**Apis mellifera 551975 Peroxiredoxin-like protein**

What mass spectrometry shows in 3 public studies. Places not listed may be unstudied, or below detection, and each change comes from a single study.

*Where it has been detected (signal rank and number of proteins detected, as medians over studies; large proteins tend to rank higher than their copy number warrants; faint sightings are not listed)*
- whole body | no. 110 of 1700 (1 study)
- venom | no. 180 of 450 (1 study)
- sperm | no. 750 of 3400 (1 study)